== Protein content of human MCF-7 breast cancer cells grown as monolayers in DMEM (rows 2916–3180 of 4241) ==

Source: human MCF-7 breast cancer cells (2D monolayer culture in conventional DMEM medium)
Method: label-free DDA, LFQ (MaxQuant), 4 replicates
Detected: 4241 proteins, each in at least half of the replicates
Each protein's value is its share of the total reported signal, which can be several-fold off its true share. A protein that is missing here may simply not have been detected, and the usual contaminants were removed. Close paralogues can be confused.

TUBB2A (Tubulin beta-2A chain) [26 ppm]
INPPL1 (Phosphatidylinositol 3,4,5-trisphosphate 5-phosphatase 2) [26 ppm]
FBXO7 (F-box only protein 7) [26 ppm]
LANCL2 (LanC-like protein 2) [26 ppm]
MBD2 (Methyl-CpG-binding domain protein 2) [26 ppm]
MRPL38 (Large ribosomal subunit protein mL38) [26 ppm]
TSEN34 (tRNA-splicing endonuclease subunit Sen34) [26 ppm]
TRIAP1 (TP53-regulated inhibitor of apoptosis 1) [26 ppm]
IREB2 (Iron-responsive element-binding protein 2) [26 ppm]
SUGP2 (SURP and G-patch domain-containing protein 2) [26 ppm]
KIF1C (Kinesin-like protein KIF1C) [26 ppm]
CASP8 (Caspase-8) [26 ppm]
NFIC (Nuclear factor 1 C-type) [26 ppm]
EPM2AIP1 (EPM2A-interacting protein 1) [26 ppm]
TMEM87A (Transmembrane protein 87A) [26 ppm]
Tubb3 (Tubulin beta-3 chain) [26 ppm]
RAB22A (Ras-related protein Rab-22A) [26 ppm]
EEF2K (Eukaryotic elongation factor 2 kinase) [26 ppm]
GSE1 (Genetic suppressor element 1) [26 ppm]
MRPL58 (Large ribosomal subunit protein mL62) [26 ppm]
EFL1 (Elongation factor-like GTPase 1) [26 ppm]
ATP6V1H (V-type proton ATPase subunit H) [26 ppm]
KDSR (3-ketodihydrosphingosine reductase) [26 ppm]
DNAJC13 (DnaJ homolog subfamily C member 13) [26 ppm]
KITLG (Kit ligand) [26 ppm]
PPFIA1 (Liprin-alpha-1) [26 ppm]
Ppip5k2 (Inositol hexakisphosphate and diphosphoinositol-pentakisphosphate kinase 2) [26 ppm]
DDAH1 (N(G),N(G)-dimethylarginine dimethylaminohydrolase 1) [26 ppm]
FXN (Frataxin, mitochondrial) [26 ppm]
PEX19 (Peroxisomal biogenesis factor 19) [26 ppm]
DIDO1 (Death-inducer obliterator 1) [26 ppm]
FAHD2A/FAHD2B (Oxaloacetate tautomerase FAHD2A, mitochondrial) [26 ppm]
CCDC86 (Coiled-coil domain-containing protein 86) [26 ppm]
GOLIM4 (Golgi integral membrane protein 4) [26 ppm]
STX7 (Syntaxin-7) [26 ppm]
GRK2 (Beta-adrenergic receptor kinase 1) [26 ppm]
RTKN (Rhotekin) [26 ppm]
CMC1 (COX assembly mitochondrial protein homolog) [26 ppm]
YLPM1 (YLP motif-containing protein 1) [26 ppm]
RACGAP1 (Rac GTPase-activating protein 1) [26 ppm]
CMC2 (COX assembly mitochondrial protein 2 homolog) [25 ppm]
ARL6IP4 (ADP-ribosylation factor-like protein 6-interacting protein 4) [25 ppm]
METTL3 (N(6)-adenosine-methyltransferase catalytic subunit METTL3) [25 ppm]
ACOT8 (Acyl-coenzyme A thioesterase 8) [25 ppm]
MRPL54 (Large ribosomal subunit protein mL54) [25 ppm]
PYURF (Protein preY, mitochondrial) [25 ppm]
MVP (Major vault protein) [25 ppm]
KRI1 (Protein KRI1 homolog) [25 ppm]
SDHAF2 (Succinate dehydrogenase assembly factor 2, mitochondrial) [25 ppm]
GGT2P/GGT1/GGT3P (Inactive glutathione hydrolase 2) [25 ppm]
PXN (Paxillin) [25 ppm]
NOM1 (Nucleolar MIF4G domain-containing protein 1) [25 ppm]
DDX10 (Probable ATP-dependent RNA helicase DDX10) [25 ppm]
TRPM4 (Transient receptor potential cation channel subfamily M member 4) [25 ppm]
GBF1 (Golgi-specific brefeldin A-resistance guanine nucleotide exchange factor 1) [25 ppm]
CREG1 (Protein CREG1) [25 ppm]
FMR1 (Fragile X messenger ribonucleoprotein 1) [25 ppm]
CARMIL1 (F-actin-uncapping protein LRRC16A) [25 ppm]
MRPL28 (Large ribosomal subunit protein bL28m) [25 ppm]
TDRKH (Tudor and KH domain-containing protein) [25 ppm]
RABEP2 (Rab GTPase-binding effector protein 2) [25 ppm]
COG2 (Conserved oligomeric Golgi complex subunit 2) [25 ppm]
PRKAR2B (cAMP-dependent protein kinase type II-beta regulatory subunit) [25 ppm]
CHP1 (Calcineurin B homologous protein 1) [25 ppm]
USP9X (Ubiquitin carboxyl-terminal hydrolase 9X) [25 ppm]
TAOK3 (Serine/threonine-protein kinase TAO3) [25 ppm]
SAP30 (Histone deacetylase complex subunit SAP30) [25 ppm]
FKBP15 (FK506-binding protein 15) [25 ppm]
POLR2I (DNA-directed RNA polymerase II subunit RPB9) [25 ppm]
NTMT1 (N-terminal Xaa-Pro-Lys N-methyltransferase 1) [25 ppm]
COPS7A (COP9 signalosome complex subunit 7a) [25 ppm]
PIGK (GPI-anchor transamidase) [25 ppm]
TSPYL1 (Testis-specific Y-encoded-like protein 1) [25 ppm]
LYRM7 (Complex III assembly factor LYRM7) [25 ppm]
BAG5 (BAG family molecular chaperone regulator 5) [25 ppm]
MRPL9 (Large ribosomal subunit protein bL9m) [25 ppm]
THYN1 (Thymocyte nuclear protein 1) [25 ppm]
ATG7 (Ubiquitin-like modifier-activating enzyme ATG7) [25 ppm]
AFDN (Afadin) [25 ppm]
SAMHD1 (Deoxynucleoside triphosphate triphosphohydrolase SAMHD1) [25 ppm]
CC2D1A (Coiled-coil and C2 domain-containing protein 1A) [25 ppm]
ABR (Active breakpoint cluster region-related protein) [25 ppm]
LRRC58 (Leucine-rich repeat-containing protein 58) [25 ppm]
VIRMA (Protein virilizer homolog) [25 ppm]
NENF (Neudesin) [25 ppm]
POLR2A (DNA-directed RNA polymerase II subunit RPB1) [25 ppm]
PDE12 (2',5'-phosphodiesterase 12) [25 ppm]
ARFGEF2 (Brefeldin A-inhibited guanine nucleotide-exchange protein 2) [25 ppm]
ARHGAP35 (Rho GTPase-activating protein 35) [25 ppm]
PLCB3 (1-phosphatidylinositol 4,5-bisphosphate phosphodiesterase beta-3) [25 ppm]
POLD2 (DNA polymerase delta subunit 2) [25 ppm]
SMCHD1 (Structural maintenance of chromosomes flexible hinge domain-containing protein 1) [25 ppm]
SLC25A22 (Mitochondrial glutamate carrier 1) [25 ppm]
RDH13 (Retinol dehydrogenase 13) [25 ppm]
COMMD4 (COMM domain-containing protein 4) [25 ppm]
TMEM192 (Transmembrane protein 192) [25 ppm]
STK10 (Serine/threonine-protein kinase 10) [25 ppm]
PIK3C2A (Phosphatidylinositol 4-phosphate 3-kinase C2 domain-containing subunit alpha) [25 ppm]
UTP4 (U3 small nucleolar RNA-associated protein 4 homolog) [25 ppm]
PUM1 (Pumilio homolog 1) [24 ppm]
SLC25A40 (Mitochondrial glutathione transporter SLC25A40) [24 ppm]
EED (Polycomb protein EED) [24 ppm]
NOP14 (Nucleolar protein 14) [24 ppm]
NOC3L (Nucleolar complex protein 3 homolog) [24 ppm]
TPM1 (Tropomyosin alpha-1 chain) [24 ppm]
KYAT3 (Kynurenine--oxoglutarate transaminase 3) [24 ppm]
TXNDC9 (Thioredoxin domain-containing protein 9) [24 ppm]
LZIC (Protein LZIC) [24 ppm]
POGLUT1 (Protein O-glucosyltransferase 1) [24 ppm]
ZW10 (Centromere/kinetochore protein zw10 homolog) [24 ppm]
FAM114A2 (Protein FAM114A2) [24 ppm]
PPFIBP2 (Liprin-beta-2) [24 ppm]
TBC1D23 (TBC1 domain family member 23) [24 ppm]
HBS1L (HBS1-like protein) [24 ppm]
PRP4K (Serine/threonine-protein kinase PRP4 homolog) [24 ppm]
ATP6AP1 (V-type proton ATPase subunit S1) [24 ppm]
PIH1D1 (PIH1 domain-containing protein 1) [24 ppm]
EXOC8 (Exocyst complex component 8) [24 ppm]
DIP2B (Disco-interacting protein 2 homolog B) [24 ppm]
VIPAS39 (Spermatogenesis-defective protein 39 homolog) [24 ppm]
STAP2 (Signal-transducing adaptor protein 2) [24 ppm]
MAGT1 (Dolichyl-diphosphooligosaccharide--protein glycosyltransferase subunit MAGT1) [24 ppm]
MCU (Calcium uniporter protein, mitochondrial) [24 ppm]
DIMT1 (Dimethyladenosine transferase) [24 ppm]
GOLGA5 (Golgin subfamily A member 5) [24 ppm]
NOL11 (Nucleolar protein 11) [24 ppm]
ANKRD39 (Ankyrin repeat domain-containing protein 39) [24 ppm]
EXOSC9 (Exosome complex component RRP45) [24 ppm]
SRA1 (Steroid receptor RNA activator 1) [24 ppm]
ZMYND8 (MYND-type zinc finger-containing chromatin reader ZMYND8) [24 ppm]
CAMSAP3 (Calmodulin-regulated spectrin-associated protein 3) [24 ppm]
CFAP20 (Cilia- and flagella-associated protein 20) [24 ppm]
NADSYN1 (Glutamine-dependent NAD(+) synthetase) [24 ppm]
FAM98C (Protein FAM98C) [24 ppm]
IFITM3 (Interferon-induced transmembrane protein 3) [24 ppm]
ATXN3 (Ataxin-3) [24 ppm]
IRF2BP1 (Interferon regulatory factor 2-binding protein 1) [24 ppm]
RIOX1 (Ribosomal oxygenase 1) [24 ppm]
MRPS21 (Small ribosomal subunit protein bS21m) [24 ppm]
CERS4 (Ceramide synthase 4) [24 ppm]
TAF10 (Transcription initiation factor TFIID subunit 10) [24 ppm]
RXRA (Retinoic acid receptor RXR-alpha) [24 ppm]
FAM20B (Glycosaminoglycan xylosylkinase) [24 ppm]
UBL3 (Ubiquitin-like protein 3) [24 ppm]
SLC39A10 (Zinc transporter ZIP10) [24 ppm]
RSF1 (Remodeling and spacing factor 1) [24 ppm]
BRAT1 (Integrator complex assembly factor BRAT1) [24 ppm]
LIMS1 (LIM and senescent cell antigen-like-containing domain protein 1) [24 ppm]
CCDC22 (Coiled-coil domain-containing protein 22) [24 ppm]
TJP3 (Tight junction protein ZO-3) [23 ppm]
SPG21 (Maspardin) [23 ppm]
PPCDC (Phosphopantothenoylcysteine decarboxylase) [23 ppm]
STAT6 (Signal transducer and activator of transcription 6) [23 ppm]
GOLGA4 (Golgin subfamily A member 4) [23 ppm]
ZCCHC8 (Zinc finger CCHC domain-containing protein 8) [23 ppm]
TMEM214 (Transmembrane protein 214) [23 ppm]
REEP4 (Receptor expression-enhancing protein 4) [23 ppm]
ZFAND1 (AN1-type zinc finger protein 1) [23 ppm]
PRKAB1 (5'-AMP-activated protein kinase subunit beta-1) [23 ppm]
LUC7L (Putative RNA-binding protein Luc7-like 1) [23 ppm]
DCTN4 (Dynactin subunit 4) [23 ppm]
RNF14 (E3 ubiquitin-protein ligase RNF14) [23 ppm]
NME3 (Nucleoside diphosphate kinase 3) [23 ppm]
MRPL55 (Large ribosomal subunit protein mL55) [23 ppm]
MRPL32 (Large ribosomal subunit protein bL32m) [23 ppm]
VPS51 (Vacuolar protein sorting-associated protein 51 homolog) [23 ppm]
SPC24 (Kinetochore protein Spc24) [23 ppm]
TAMM41 (Phosphatidate cytidylyltransferase, mitochondrial) [23 ppm]
SP3 (Transcription factor Sp3) [23 ppm]
CD82 (CD82 antigen) [23 ppm]
TOM1L1 (TOM1-like protein 1) [23 ppm]
TCEAL1 (Transcription elongation factor A protein-like 1) [23 ppm]
TTC39A (Tetratricopeptide repeat protein 39A) [23 ppm]
BCS1L (Mitochondrial chaperone BCS1) [23 ppm]
ELOVL1 (Very long chain fatty acid elongase 1) [23 ppm]
PTPN23 (Tyrosine-protein phosphatase non-receptor type 23) [23 ppm]
ICA1 (Islet cell autoantigen 1) [23 ppm]
FLAD1 (FAD synthase) [23 ppm]
YME1L1 (ATP-dependent zinc metalloprotease YME1L1) [23 ppm]
GSDMD (Gasdermin-D) [23 ppm]
WAPL (Wings apart-like protein homolog) [23 ppm]
MPHOSPH8 (M-phase phosphoprotein 8) [23 ppm]
RMDN3 (Regulator of microtubule dynamics protein 3) [23 ppm]
UBE2L6 (Ubiquitin/ISG15-conjugating enzyme E2 L6) [23 ppm]
CDC42SE2 (CDC42 small effector protein 2) [23 ppm]
TFAP2C (Transcription factor AP-2 gamma) [23 ppm]
DSC2 (Desmocollin-2) [23 ppm]
MAN1B1 (Endoplasmic reticulum mannosyl-oligosaccharide 1,2-alpha-mannosidase) [23 ppm]
NDC80 (Kinetochore protein NDC80 homolog) [23 ppm]
CCDC90B (Coiled-coil domain-containing protein 90B, mitochondrial) [23 ppm]
SCO1 (Protein SCO1 homolog, mitochondrial) [23 ppm]
RIF1 (Telomere-associated protein RIF1) [23 ppm]
TRMT1 (tRNA (guanine(26)-N(2))-dimethyltransferase) [23 ppm]
ACSF2 (Medium-chain acyl-CoA ligase ACSF2, mitochondrial) [23 ppm]
CBX8 (Chromobox protein homolog 8) [23 ppm]
PPWD1 (Peptidylprolyl isomerase domain and WD repeat-containing protein 1) [23 ppm]
ZNF638 (Zinc finger protein 638) [23 ppm]
DNTTIP2 (Deoxynucleotidyltransferase terminal-interacting protein 2) [23 ppm]
SMAD3/SMAD9 (Mothers against decapentaplegic homolog 3) [23 ppm]
ISCU (Iron-sulfur cluster assembly enzyme ISCU) [22 ppm]
COA5 (Cytochrome c oxidase assembly factor 5) [22 ppm]
NSA2 (Ribosome biogenesis protein NSA2 homolog) [22 ppm]
POF1B (Protein POF1B) [22 ppm]
ATXN10 (Ataxin-10) [22 ppm]
TIMMDC1 (Complex I assembly factor TIMMDC1, mitochondrial) [22 ppm]
CLASP2 (CLIP-associating protein 2) [22 ppm]
MAPKAPK2 (MAP kinase-activated protein kinase 2) [22 ppm]
SMN1 (Survival motor neuron protein) [22 ppm]
EIF2B5 (Translation initiation factor eIF2B subunit epsilon) [22 ppm]
VPS16 (Vacuolar protein sorting-associated protein 16 homolog) [22 ppm]
FREM2 (FRAS1-related extracellular matrix protein 2) [22 ppm]
TCEA3 (Transcription elongation factor A protein 3) [22 ppm]
GTF3C2 (General transcription factor 3C polypeptide 2) [22 ppm]
MRPL52 (Large ribosomal subunit protein mL52) [22 ppm]
VPS50 (Syndetin) [22 ppm]
GID8 (Glucose-induced degradation protein 8 homolog) [22 ppm]
KNOP1 (Lysine-rich nucleolar protein 1) [22 ppm]
TTC9C (Tetratricopeptide repeat protein 9C) [22 ppm]
SIGIRR (Single Ig IL-1-related receptor) [22 ppm]
DDX50 (ATP-dependent RNA helicase DDX50) [22 ppm]
HACL1 (2-hydroxyacyl-CoA lyase 1) [22 ppm]
CENPB (Major centromere autoantigen B) [22 ppm]
NUDT12 (NAD-capped RNA hydrolase NUDT12) [22 ppm]
PCYOX1L (Prenylcysteine oxidase 1-like) [22 ppm]
TRIM3 (Tripartite motif-containing protein 3) [22 ppm]
DDB2 (DNA damage-binding protein 2) [22 ppm]
TEX264 (Testis-expressed protein 264) [22 ppm]
CNPY4 (Protein canopy homolog 4) [22 ppm]
COQ5 (2-methoxy-6-polyprenyl-1,4-benzoquinol methylase, mitochondrial) [22 ppm]
NFYA (Nuclear transcription factor Y subunit alpha) [22 ppm]
NT5C3A (Cytosolic 5'-nucleotidase 3A) [22 ppm]
COMMD2 (COMM domain-containing protein 2) [22 ppm]
UTP14A (U3 small nucleolar RNA-associated protein 14 homolog A) [22 ppm]
WDHD1 (WD repeat and HMG-box DNA-binding protein 1) [22 ppm]
YTHDC1 (YTH domain-containing protein 1) [22 ppm]
CHID1 (Chitinase domain-containing protein 1) [22 ppm]
ALG2 (Alpha-1,3/1,6-mannosyltransferase ALG2) [22 ppm]
P2RX4 (P2X purinoceptor 4) [22 ppm]
SNAP29 (Synaptosomal-associated protein 29) [22 ppm]
PRPSAP1 (Phosphoribosyl pyrophosphate synthase-associated protein 1) [22 ppm]
NOL9 (Polynucleotide 5'-hydroxyl-kinase NOL9) [22 ppm]
SHC1 (SHC-transforming protein 1) [22 ppm]
AMPD2 (AMP deaminase 2) [22 ppm]
TOR1A (Torsin-1A) [22 ppm]
TUSC3 (Dolichyl-diphosphooligosaccharide--protein glycosyltransferase subunit TUSC3) [22 ppm]
SSU72 (RNA polymerase II subunit A C-terminal domain phosphatase SSU72) [22 ppm]
VPS53 (Vacuolar protein sorting-associated protein 53 homolog) [22 ppm]
GIT1 (ARF GTPase-activating protein GIT1) [22 ppm]
KIF2A (Kinesin-like protein KIF2A) [22 ppm]
APIP (Methylthioribulose-1-phosphate dehydratase) [22 ppm]
CACNA2D1 (Voltage-dependent calcium channel subunit alpha-2/delta-1) [22 ppm]
MAN2B1 (Lysosomal alpha-mannosidase) [22 ppm]
CKB (Creatine kinase B-type) [22 ppm]
MPG (DNA-3-methyladenine glycosylase) [22 ppm]
AKAP8 (A-kinase anchor protein 8) [22 ppm]
PCIF1 (mRNA (2'-O-methyladenosine-N(6)-)-methyltransferase) [22 ppm]
NCEH1 (Neutral cholesterol ester hydrolase 1) [22 ppm]
EDC3 (Enhancer of mRNA-decapping protein 3) [22 ppm]
MCEE (Methylmalonyl-CoA epimerase, mitochondrial) [22 ppm]
TOR1AIP2 (Torsin-1A-interacting protein 2) [22 ppm]
PDPK1/PDPK2P (3-phosphoinositide-dependent protein kinase 1) [21 ppm]
PKN1 (Serine/threonine-protein kinase N1) [21 ppm]
RICTOR (Rapamycin-insensitive companion of mTOR) [21 ppm]
IMPACT (Protein IMPACT) [21 ppm]
ACTR10 (Actin-related protein 10) [21 ppm]